**DPYSL5 (Dihydropyrimidinase like 5), Macaca fascicularis [A0A2K5UN44]**

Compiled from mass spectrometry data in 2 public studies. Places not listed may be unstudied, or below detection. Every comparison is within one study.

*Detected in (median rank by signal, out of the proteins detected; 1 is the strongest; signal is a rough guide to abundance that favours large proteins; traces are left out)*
spinal cord  no. 110 of 5200 (1 study)
cerebral cortex  no. 260 of 5300 (1 study)

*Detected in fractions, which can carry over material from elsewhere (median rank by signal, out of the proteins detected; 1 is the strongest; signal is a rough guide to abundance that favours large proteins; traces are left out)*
cerebral cortex, synaptosomes  no. 360 of 7900 (1 study)